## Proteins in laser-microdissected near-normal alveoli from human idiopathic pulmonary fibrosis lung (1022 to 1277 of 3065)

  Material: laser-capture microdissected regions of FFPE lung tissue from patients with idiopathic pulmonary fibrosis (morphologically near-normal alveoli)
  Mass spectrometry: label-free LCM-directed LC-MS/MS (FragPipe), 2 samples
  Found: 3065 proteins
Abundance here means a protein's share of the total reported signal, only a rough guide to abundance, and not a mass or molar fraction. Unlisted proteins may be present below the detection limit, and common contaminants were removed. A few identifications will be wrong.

| Rank | Gene | Accession | Name | Amount (ppm) | Detected in |
| --- | --- | --- | --- | --- | --- |
| 1022 | MECP2 | P51608 | Methyl-CpG-binding protein 2 | 73 | 2/2 |
| 1023 | ALDH4A1 | P30038 | Delta-1-pyrroline-5-carboxylate dehydrogenase, mitochondrial | 73 | 2/2 |
| 1024 | PRPF19 | Q9UMS4 | Pre-mRNA-processing factor 19 | 73 | 2/2 |
| 1025 | RDX | P35241 | Radixin | 72 | 2/2 |
| 1026 | VPS35 | Q96QK1 | Vacuolar protein sorting-associated protein 35 | 72 | 2/2 |
| 1027 | NNT | Q13423 | NAD(P) transhydrogenase, mitochondrial | 72 | 2/2 |
| 1028 | PRPS1 | P60891 | Ribose-phosphate pyrophosphokinase 1 | 72 | 2/2 |
| 1029 | DNAJA1 | P31689 | DnaJ homolog subfamily A member 1 | 72 | 2/2 |
| 1030 | SFTPB | P07988 | Pulmonary surfactant-associated protein B | 72 | 2/2 |
| 1031 | NES | P48681 | Nestin | 72 | 2/2 |
| 1032 | VAPB | O95292 | Vesicle-associated membrane protein-associated protein B/C | 72 | 2/2 |
| 1033 | NDRG1 | Q92597 | Protein NDRG1 | 72 | 2/2 |
| 1034 | IVD | P26440 | Isovaleryl-CoA dehydrogenase, mitochondrial | 71 | 2/2 |
| 1035 | MT-CO2 | P00403 | Cytochrome c oxidase subunit 2 | 71 | 2/2 |
| 1036 | RPN2 | P04844 | Dolichyl-diphosphooligosaccharide--protein glycosyltransferase subunit 2 | 71 | 2/2 |
| 1037 | LIMA1 | Q9UHB6 | LIM domain and actin-binding protein 1 | 71 | 2/2 |
| 1038 | HSPA12B | Q96MM6 | Heat shock 70 kDa protein 12B | 71 | 2/2 |
| 1039 | STX12 | Q86Y82 | Syntaxin-12 | 71 | 2/2 |
| 1040 | MPST | P25325 | 3-mercaptopyruvate sulfurtransferase | 71 | 2/2 |
| 1041 | PSMC5 | P62195 | 26S proteasome regulatory subunit 8 | 71 | 2/2 |
| 1042 | AQP1 | P29972 | Aquaporin-1 | 71 | 2/2 |
| 1043 | SARS1 | P49591 | Serine--tRNA ligase, cytoplasmic | 70 | 2/2 |
| 1044 | ELOB | Q15370 | Elongin-B | 70 | 2/2 |
| 1045 | SEC23A | Q15436 | Protein transport protein Sec23A | 70 | 2/2 |
| 1046 | ADH1A | P07327 | Alcohol dehydrogenase 1A | 70 | 2/2 |
| 1047 | SNU13 | P55769 | NHP2-like protein 1 | 70 | 2/2 |
| 1048 | HNMT | P50135 | Histamine N-methyltransferase | 70 | 2/2 |
| 1049 | NARS1 | O43776 | Asparagine--tRNA ligase, cytoplasmic | 70 | 2/2 |
| 1050 | PSMB7 | Q99436 | Proteasome subunit beta type-7 | 70 | 2/2 |
| 1051 | ATP6V0D1 | P61421 | V-type proton ATPase subunit d 1 | 70 | 2/2 |
| 1052 | RANBP1 | P43487 | Ran-specific GTPase-activating protein | 70 | 2/2 |
| 1053 | SNX5 | Q9Y5X3 | Sorting nexin-5 | 70 | 2/2 |
| 1054 | SUSD2 | Q9UGT4 | Sushi domain-containing protein 2 | 70 | 2/2 |
| 1055 | TRAP1 | Q12931 | Heat shock protein 75 kDa, mitochondrial | 70 | 2/2 |
| 1056 | GSTM3 | P21266 | Glutathione S-transferase Mu 3 | 69 | 2/2 |
| 1057 | STT3A | P46977 | Dolichyl-diphosphooligosaccharide--protein glycosyltransferase subunit STT3A | 69 | 2/2 |
| 1058 | LSP1 | P33241 | Lymphocyte-specific protein 1 | 69 | 2/2 |
| 1059 | SEPTIN10 | Q9P0V9 | Septin-10 | 69 | 2/2 |
| 1060 | SNX2 | O60749 | Sorting nexin-2 | 69 | 2/2 |
| 1061 | SH3GL1 | Q99961 | Endophilin-A2 | 69 | 2/2 |
| 1062 | NME2 | P22392 | Nucleoside diphosphate kinase B | 69 | 2/2 |
| 1063 | CFH | P08603 | Complement factor H | 69 | 2/2 |
| 1064 | FLOT1 | O75955 | Flotillin-1 | 69 | 2/2 |
| 1065 | PECAM1 | P16284 | Platelet endothelial cell adhesion molecule | 69 | 2/2 |
| 1066 | CLIC5 | Q9NZA1 | Chloride intracellular channel protein 5 | 69 | 2/2 |
| 1067 | TINAGL1 | Q9GZM7 | Tubulointerstitial nephritis antigen-like | 69 | 2/2 |
| 1068 | COPB1 | P53618 | Coatomer subunit beta | 69 | 2/2 |
| 1069 | CYB5R1 | Q9UHQ9 | NADH-cytochrome b5 reductase 1 | 69 | 2/2 |
| 1070 | OLA1 | Q9NTK5 | Obg-like ATPase 1 | 69 | 2/2 |
| 1071 | DFFA | O00273 | DNA fragmentation factor subunit alpha | 69 | 2/2 |
| 1072 | EIF3B | P55884 | Eukaryotic translation initiation factor 3 subunit B | 69 | 2/2 |
| 1073 | LSM6 | P62312 | U6 snRNA-associated Sm-like protein LSm6 | 69 | 2/2 |
| 1074 | ITPR3 | Q14573 | Inositol 1,4,5-trisphosphate-gated calcium channel ITPR3 | 69 | 2/2 |
| 1075 | ACOT1 | Q86TX2 | Acyl-coenzyme A thioesterase 1 | 69 | 2/2 |
| 1076 | DHRS7 | Q9Y394 | Dehydrogenase/reductase SDR family member 7 | 68 | 2/2 |
| 1077 | ARRB1 | P49407 | Beta-arrestin-1 | 68 | 2/2 |
| 1078 | SNX1 | Q13596 | Sorting nexin-1 | 68 | 2/2 |
| 1079 | DHX15 | O43143 | ATP-dependent RNA helicase DHX15 | 68 | 2/2 |
| 1080 | FCER1G | P30273 | High affinity immunoglobulin epsilon receptor subunit gamma | 68 | 2/2 |
| 1081 | DNM2 | P50570 | Dynamin-2 | 68 | 2/2 |
| 1082 | CORO7 | P57737 | Coronin-7 | 68 | 2/2 |
| 1083 | RAP2B | P61225 | Ras-related protein Rap-2b | 67 | 2/2 |
| 1084 | MTDH | Q86UE4 | Protein LYRIC | 67 | 2/2 |
| 1085 | WASF2 | Q9Y6W5 | Actin-binding protein WASF2 | 67 | 2/2 |
| 1086 | TWF2 | Q6IBS0 | Twinfilin-2 | 67 | 2/2 |
| 1087 | PDAP1 | Q13442 | 28 kDa heat- and acid-stable phosphoprotein | 67 | 2/2 |
| 1088 | HARS1 | P12081 | Histidine--tRNA ligase, cytoplasmic | 67 | 2/2 |
| 1089 | CUL3 | Q13618 | Cullin-3 | 67 | 2/2 |
| 1090 | DCTN3 | O75935 | Dynactin subunit 3 | 67 | 2/2 |
| 1091 | SNX6 | Q9UNH7 | Sorting nexin-6 | 67 | 2/2 |
| 1092 | PSMD4 | P55036 | 26S proteasome non-ATPase regulatory subunit 4 | 67 | 2/2 |
| 1093 | VARS1 | P26640 | Valine--tRNA ligase | 67 | 2/2 |
| 1094 | SSB | P05455 | Lupus La protein | 67 | 2/2 |
| 1095 | RAB6A | P20340 | Ras-related protein Rab-6A | 66 | 2/2 |
| 1096 | RAB5B | P61020 | Ras-related protein Rab-5B | 66 | 2/2 |
| 1097 | VPS4B | O75351 | Vacuolar protein sorting-associated protein 4B | 66 | 2/2 |
| 1098 | SPCS3 | P61009 | Signal peptidase complex subunit 3 | 66 | 2/2 |
| 1099 | GRB2 | P62993 | Growth factor receptor-bound protein 2 | 66 | 2/2 |
| 1100 | DARS1 | P14868 | Aspartate--tRNA ligase, cytoplasmic | 66 | 2/2 |
| 1101 | UGGT1 | Q9NYU2 | UDP-glucose:glycoprotein glucosyltransferase 1 | 66 | 2/2 |
| 1102 | USP14 | P54578 | Ubiquitin carboxyl-terminal hydrolase 14 | 66 | 2/2 |
| 1103 | PPM1F | P49593 | Protein phosphatase 1F | 65 | 2/2 |
| 1104 | SF3B2 | Q13435 | Splicing factor 3B subunit 2 | 65 | 2/2 |
| 1105 | OTUB1 | Q96FW1 | Ubiquitin thioesterase OTUB1 | 65 | 2/2 |
| 1106 | CDH1 | P12830 | Cadherin-1 | 65 | 2/2 |
| 1107 | SERPINB9 | P50453 | Serpin B9 | 65 | 2/2 |
| 1108 | LYPLA1 | O75608 | Acyl-protein thioesterase 1 | 65 | 2/2 |
| 1109 | ASPN | Q9BXN1 | Asporin | 65 | 2/2 |
| 1110 | ANP32B | Q92688 | Acidic leucine-rich nuclear phosphoprotein 32 family member B | 65 | 2/2 |
| 1111 | PCBD1 | P61457 | Pterin-4-alpha-carbinolamine dehydratase | 65 | 2/2 |
| 1112 | GLTP | Q9NZD2 | Glycolipid transfer protein | 65 | 2/2 |
| 1113 | PSMC2 | P35998 | 26S proteasome regulatory subunit 7 | 65 | 2/2 |
| 1114 | KTN1 | Q86UP2 | Kinectin | 65 | 2/2 |
| 1115 | PDCD5 | O14737 | Programmed cell death protein 5 | 65 | 2/2 |
| 1116 | U2AF1L5 | P0DN76 | Splicing factor U2AF 35 kDa subunit-like protein | 65 | 2/2 |
| 1117 | CDC5L | Q99459 | Cell division cycle 5-like protein | 65 | 2/2 |
| 1118 | UBXN4 | Q92575 | UBX domain-containing protein 4 | 65 | 2/2 |
| 1119 | ACOT13 | Q9NPJ3 | Acyl-coenzyme A thioesterase 13 | 64 | 2/2 |
| 1120 | GOT1 | P17174 | Aspartate aminotransferase, cytoplasmic | 64 | 2/2 |
| 1121 | GDI1 | P31150 | Rab GDP dissociation inhibitor alpha | 64 | 2/2 |
| 1122 | SF3B1 | O75533 | Splicing factor 3B subunit 1 | 64 | 2/2 |
| 1123 | KARS1 | Q15046 | Lysine--tRNA ligase | 64 | 2/2 |
| 1124 | CBX3 | Q13185 | Chromobox protein homolog 3 | 64 | 2/2 |
| 1125 | RPS24 | P62847 | Small ribosomal subunit protein eS24 | 64 | 2/2 |
| 1126 | NDUFS1 | P28331 | NADH-ubiquinone oxidoreductase 75 kDa subunit, mitochondrial | 64 | 2/2 |
| 1127 | USP5 | P45974 | Ubiquitin carboxyl-terminal hydrolase 5 | 64 | 2/2 |
| 1128 | F2 | P00734 | Prothrombin | 64 | 2/2 |
| 1129 | NASP | P49321 | Nuclear autoantigenic sperm protein | 63 | 2/2 |
| 1130 | EFHD2 | Q96C19 | EF-hand domain-containing protein D2 | 63 | 2/2 |
| 1131 | YARS1 | P54577 | Tyrosine--tRNA ligase, cytoplasmic | 63 | 2/2 |
| 1132 | PLPBP | O94903 | Pyridoxal phosphate homeostasis protein | 63 | 2/2 |
| 1133 | AP2A1 | O95782 | AP-2 complex subunit alpha-1 | 63 | 2/2 |
| 1134 | PDHB | P11177 | Pyruvate dehydrogenase E1 component subunit beta, mitochondrial | 63 | 2/2 |
| 1135 | BPNT1 | O95861 | 3'(2'),5'-bisphosphate nucleotidase 1 | 63 | 2/2 |
| 1136 | EIF3I | Q13347 | Eukaryotic translation initiation factor 3 subunit I | 63 | 2/2 |
| 1137 | CD34 | P28906 | Hematopoietic progenitor cell antigen CD34 | 63 | 2/2 |
| 1138 | LYN | P07948 | Tyrosine-protein kinase Lyn | 63 | 2/2 |
| 1139 | SCAMP2 | O15127 | Secretory carrier-associated membrane protein 2 | 63 | 2/2 |
| 1140 | PRPH | P41219 | Peripherin | 63 | 2/2 |
| 1141 | FHL2 | Q14192 | Four and a half LIM domains protein 2 | 63 | 2/2 |
| 1142 | LGALS3BP | Q08380 | Galectin-3-binding protein | 63 | 2/2 |
| 1143 | CAMP | P49913 | Cathelicidin antimicrobial peptide | 63 | 2/2 |
| 1144 | CD55 | P08174 | Complement decay-accelerating factor | 62 | 1/2 |
| 1145 | STAT3 | P40763 | Signal transducer and activator of transcription 3 | 62 | 2/2 |
| 1146 | PPP1CA | P62136 | Serine/threonine-protein phosphatase PP1-alpha catalytic subunit | 62 | 2/2 |
| 1147 | SLC25A24 | Q6NUK1 | Mitochondrial adenyl nucleotide antiporter SLC25A24 | 62 | 2/2 |
| 1148 | TMPO | P42166 | Lamina-associated polypeptide 2, isoform alpha | 62 | 2/2 |
| 1149 | ACAA1 | P09110 | 3-ketoacyl-CoA thiolase, peroxisomal | 62 | 2/2 |
| 1150 | NDUFS4 | O43181 | NADH dehydrogenase [ubiquinone] iron-sulfur protein 4, mitochondrial | 62 | 2/2 |
| 1151 | POR | P16435 | NADPH--cytochrome P450 reductase | 62 | 2/2 |
| 1152 | KIF5B | P33176 | Kinesin-1 heavy chain | 62 | 2/2 |
| 1153 | CHMP2A | O43633 | Charged multivesicular body protein 2a | 62 | 2/2 |
| 1154 | HADH | Q16836 | Hydroxyacyl-coenzyme A dehydrogenase, mitochondrial | 62 | 2/2 |
| 1155 | NOP56 | O00567 | Nucleolar protein 56 | 61 | 2/2 |
| 1156 | TPR | P12270 | Nucleoprotein TPR | 61 | 2/2 |
| 1157 | ARL8B | Q9NVJ2 | ADP-ribosylation factor-like protein 8B | 61 | 2/2 |
| 1158 | MYDGF | Q969H8 | Myeloid-derived growth factor | 61 | 2/2 |
| 1159 | SERPIND1 | P05546 | Heparin cofactor 2 | 61 | 2/2 |
| 1160 | ATP1B1 | P05026 | Sodium/potassium-transporting ATPase subunit beta-1 | 61 | 2/2 |
| 1161 | TJP2 | Q9UDY2 | Tight junction protein 2 | 61 | 2/2 |
| 1162 | ADD3 | Q9UEY8 | Gamma-adducin | 61 | 2/2 |
| 1163 | DDX3X | O00571 | ATP-dependent RNA helicase DDX3X | 61 | 2/2 |
| 1164 | PTPN11 | Q06124 | Tyrosine-protein phosphatase non-receptor type 11 | 61 | 2/2 |
| 1165 | PPP1R12A | O14974 | Protein phosphatase 1 regulatory subunit 12A | 61 | 2/2 |
| 1166 | CZIB | Q9NWV4 | CXXC motif containing zinc binding protein | 61 | 2/2 |
| 1167 | MCAM | P43121 | Cell surface glycoprotein MUC18 | 61 | 2/2 |
| 1168 | AQP4 | P55087 | Aquaporin-4 | 61 | 2/2 |
| 1169 | ESYT1 | Q9BSJ8 | Extended synaptotagmin-1 | 61 | 2/2 |
| 1170 | ACTBL2 | Q562R1 | Beta-actin-like protein 2 | 61 | 1/2 |
| 1171 | CCAR2 | Q8N163 | Cell cycle and apoptosis regulator protein 2 | 60 | 2/2 |
| 1172 | UTRN | P46939 | Utrophin | 60 | 2/2 |
| 1173 | CDH13 | P55290 | Cadherin-13 | 60 | 2/2 |
| 1174 | RALA | P11233 | Ras-related protein Ral-A | 60 | 2/2 |
| 1175 | COL15A1 | P39059 | Collagen alpha-1(XV) chain | 60 | 2/2 |
| 1176 | TBC1D2 | Q9BYX2 | TBC1 domain family member 2A | 60 | 1/2 |
| 1177 | STING1 | Q86WV6 | Stimulator of interferon genes protein | 60 | 2/2 |
| 1178 | LRRC47 | Q8N1G4 | Leucine-rich repeat-containing protein 47 | 60 | 2/2 |
| 1179 | ARF1 | P84077 | ADP-ribosylation factor 1 | 60 | 2/2 |
| 1180 | COPZ1 | P61923 | Coatomer subunit zeta-1 | 60 | 2/2 |
| 1181 | ENO2 | P09104 | Gamma-enolase | 60 | 2/2 |
| 1182 | AOX1 | Q06278 | Aldehyde oxidase | 60 | 2/2 |
| 1183 | NCKAP1 | Q9Y2A7 | Nck-associated protein 1 | 60 | 2/2 |
| 1184 | RAB2A | P61019 | Ras-related protein Rab-2A | 59 | 2/2 |
| 1185 | SPTA1 | P02549 | Spectrin alpha chain, erythrocytic 1 | 59 | 2/2 |
| 1186 | GSTA2 | P09210 | Glutathione S-transferase A2 | 59 | 1/2 |
| 1187 | RBM3 | P98179 | RNA-binding protein 3 | 59 | 2/2 |
| 1188 | TSN | Q15631 | Translin | 59 | 2/2 |
| 1189 | NDUFV2 | P19404 | NADH dehydrogenase [ubiquinone] flavoprotein 2, mitochondrial | 59 | 2/2 |
| 1190 | LAMTOR4 | Q0VGL1 | Ragulator complex protein LAMTOR4 | 59 | 2/2 |
| 1191 | COLGALT1 | Q8NBJ5 | Procollagen galactosyltransferase 1 | 59 | 2/2 |
| 1192 | CLC | Q05315 | Galectin-10 | 59 | 2/2 |
| 1193 | PSMD9 | O00233 | 26S proteasome non-ATPase regulatory subunit 9 | 59 | 2/2 |
| 1194 | SF1 | Q15637 | Splicing factor 1 | 59 | 2/2 |
| 1195 | DNPEP | Q9ULA0 | Aspartyl aminopeptidase | 58 | 2/2 |
| 1196 | COL5A2 | P05997 | Collagen alpha-2(V) chain | 58 | 2/2 |
| 1197 | LGALS9 | O00182 | Galectin-9 | 58 | 2/2 |
| 1198 | SF3B3 | Q15393 | Splicing factor 3B subunit 3 | 58 | 2/2 |
| 1199 | RALB | P11234 | Ras-related protein Ral-B | 58 | 2/2 |
| 1200 | UPF1 | Q92900 | Regulator of nonsense transcripts 1 | 58 | 2/2 |
| 1201 | EPX | P11678 | Eosinophil peroxidase | 58 | 2/2 |
| 1202 | AIFM1 | O95831 | Apoptosis-inducing factor 1, mitochondrial | 58 | 2/2 |
| 1203 | RARS1 | P54136 | Arginine--tRNA ligase, cytoplasmic | 58 | 2/2 |
| 1204 | GLS | O94925 | Glutaminase kidney isoform, mitochondrial | 58 | 2/2 |
| 1205 | TMED5 | Q9Y3A6 | Transmembrane emp24 domain-containing protein 5 | 58 | 2/2 |
| 1206 | FKBP5 | Q13451 | Peptidyl-prolyl cis-trans isomerase FKBP5 | 58 | 2/2 |
| 1207 | EEA1 | Q15075 | Early endosome antigen 1 | 58 | 2/2 |
| 1208 | RBM14 | Q96PK6 | RNA-binding protein 14 | 58 | 2/2 |
| 1209 | MMP28 | Q9H239 | Matrix metalloproteinase-28 | 57 | 2/2 |
| 1210 | SLC25A3 | Q00325 | Solute carrier family 25 member 3 | 57 | 2/2 |
| 1211 | ACOT9 | Q9Y305 | Acyl-coenzyme A thioesterase 9, mitochondrial | 57 | 2/2 |
| 1212 | EPPK1 | P58107 | Epiplakin | 57 | 2/2 |
| 1213 | SF3A1 | Q15459 | Splicing factor 3A subunit 1 | 57 | 2/2 |
| 1214 | SNRPE | P62304 | Small nuclear ribonucleoprotein E | 57 | 2/2 |
| 1215 | UFL1 | O94874 | E3 UFM1-protein ligase 1 | 57 | 2/2 |
| 1216 | USO1 | O60763 | General vesicular transport factor p115 | 57 | 2/2 |
| 1217 | DCXR | Q7Z4W1 | L-xylulose reductase | 57 | 2/2 |
| 1218 | MATN2 | O00339 | Matrilin-2 | 57 | 2/2 |
| 1219 | TMEM109 | Q9BVC6 | Voltage-gated monoatomic cation channel TMEM109 | 57 | 2/2 |
| 1220 | ANP32E | Q9BTT0 | Acidic leucine-rich nuclear phosphoprotein 32 family member E | 57 | 2/2 |
| 1221 | PXN | P49023 | Paxillin | 57 | 2/2 |
| 1222 | SORBS1 | Q9BX66 | Sorbin and SH3 domain-containing protein 1 | 57 | 2/2 |
| 1223 | GM2A | P17900 | Ganglioside GM2 activator | 57 | 2/2 |
| 1224 | CYFIP1 | Q7L576 | Cytoplasmic FMR1-interacting protein 1 | 57 | 2/2 |
| 1225 | PNP | P00491 | Purine nucleoside phosphorylase | 56 | 2/2 |
| 1226 | EIF6 | P56537 | Eukaryotic translation initiation factor 6 | 56 | 2/2 |
| 1227 | PHGDH | O43175 | D-3-phosphoglycerate dehydrogenase | 56 | 2/2 |
| 1228 | OCIAD1 | Q9NX40 | OCIA domain-containing protein 1 | 56 | 2/2 |
| 1229 | NSFL1C | Q9UNZ2 | NSFL1 cofactor p47 | 56 | 2/2 |
| 1230 | MAOA | P21397 | Amine oxidase [flavin-containing] A | 56 | 2/2 |
| 1231 | MMP23B | O75900 | Matrix metalloproteinase-23 | 56 | 2/2 |
| 1232 | STOML3 | Q8TAV4 | Stomatin-like protein 3 | 56 | 2/2 |
| 1233 | GMPPB | Q9Y5P6 | Mannose-1-phosphate guanylyltransferase catalytic subunit beta | 56 | 2/2 |
| 1234 | IFI16 | Q16666 | Gamma-interferon-inducible protein 16 | 56 | 2/2 |
| 1235 | SNX12 | Q9UMY4 | Sorting nexin-12 | 56 | 2/2 |
| 1236 | UBE2I | P63279 | SUMO-conjugating enzyme UBC9 | 56 | 2/2 |
| 1237 | STXBP1 | P61764 | Syntaxin-binding protein 1 | 56 | 2/2 |
| 1238 | EIF5 | P55010 | Eukaryotic translation initiation factor 5 | 56 | 2/2 |
| 1239 | SFXN3 | Q9BWM7 | Sideroflexin-3 | 56 | 2/2 |
| 1240 | IFIT2 | P09913 | Interferon-induced protein with tetratricopeptide repeats 2 | 56 | 2/2 |
| 1241 | CD163 | Q86VB7 | Scavenger receptor cysteine-rich type 1 protein M130 | 55 | 2/2 |
| 1242 | SRM | P19623 | Spermidine synthase | 55 | 2/2 |
| 1243 | SCCPDH | Q8NBX0 | Saccharopine dehydrogenase-like oxidoreductase | 55 | 2/2 |
| 1244 | GNPDA1 | P46926 | Glucosamine-6-phosphate deaminase 1 | 55 | 2/2 |
| 1245 | ETHE1 | O95571 | Persulfide dioxygenase ETHE1, mitochondrial | 55 | 2/2 |
| 1246 | OXSR1 | O95747 | Serine/threonine-protein kinase OSR1 | 55 | 2/2 |
| 1247 | MPRIP | Q6WCQ1 | Myosin phosphatase Rho-interacting protein | 55 | 2/2 |
| 1248 | FAM120A | Q9NZB2 | Constitutive coactivator of PPAR-gamma-like protein 1 | 55 | 2/2 |
| 1249 | NCLN | Q969V3 | BOS complex subunit NCLN | 55 | 2/2 |
| 1250 | NPNT | Q6UXI9 | Nephronectin | 55 | 2/2 |
| 1251 | GCN1 | Q92616 | Stalled ribosome sensor GCN1 | 54 | 2/2 |
| 1252 | DYNC1I2 | Q13409 | Cytoplasmic dynein 1 intermediate chain 2 | 54 | 2/2 |
| 1253 | PICALM | Q13492 | Phosphatidylinositol-binding clathrin assembly protein | 54 | 2/2 |
| 1254 | RAB8B | Q92930 | Ras-related protein Rab-8B | 54 | 2/2 |
| 1255 | PAFAH1B1 | P43034 | Platelet-activating factor acetylhydrolase IB subunit beta | 54 | 2/2 |
| 1256 | VPS26A | O75436 | Vacuolar protein sorting-associated protein 26A | 54 | 2/2 |
| 1257 | PSAP | P07602 | Prosaposin | 54 | 2/2 |
| 1258 | RBM8A | Q9Y5S9 | RNA-binding protein 8A | 54 | 2/2 |
| 1259 | PUF60 | Q9UHX1 | Poly(U)-binding-splicing factor PUF60 | 54 | 2/2 |
| 1260 | RPL37A | P61513 | Large ribosomal subunit protein eL43 | 54 | 2/2 |
| 1261 | COPB2 | P35606 | Coatomer subunit beta' | 54 | 2/2 |
| 1262 | PRPSAP1 | Q14558 | Phosphoribosyl pyrophosphate synthase-associated protein 1 | 54 | 2/2 |
| 1263 | MGP | P08493 | Matrix Gla protein | 54 | 2/2 |
| 1264 | FARSB | Q9NSD9 | Phenylalanine--tRNA ligase beta subunit | 54 | 2/2 |
| 1265 | ENAH | Q8N8S7 | Protein enabled homolog | 54 | 2/2 |
| 1266 | TARS1 | P26639 | Threonine--tRNA ligase 1, cytoplasmic | 54 | 2/2 |
| 1267 | MAT2A | P31153 | S-adenosylmethionine synthase isoform type-2 | 54 | 2/2 |
| 1268 | PPP3CA | Q08209 | Protein phosphatase 3 catalytic subunit alpha | 54 | 2/2 |
| 1269 | FKBP3 | Q00688 | Peptidyl-prolyl cis-trans isomerase FKBP3 | 54 | 2/2 |
| 1270 | ASMTL | O95671 | Probable bifunctional dTTP/UTP pyrophosphatase/methyltransferase protein | 54 | 2/2 |
| 1271 | EGFR | P00533 | Epidermal growth factor receptor | 54 | 2/2 |
| 1272 | GARS1 | P41250 | Glycine--tRNA ligase | 54 | 2/2 |
| 1273 | MTARC2 | Q969Z3 | Mitochondrial amidoxime reducing component 2 | 53 | 2/2 |
| 1274 | RCC1 | P18754 | Regulator of chromosome condensation | 53 | 2/2 |
| 1275 | CYBRD1 | Q53TN4 | Plasma membrane ascorbate-dependent reductase CYBRD1 | 53 | 2/2 |
| 1276 | PSMB2 | P49721 | Proteasome subunit beta type-2 | 53 | 2/2 |
| 1277 | NPC2 | P61916 | NPC intracellular cholesterol transporter 2 | 53 | 2/2 |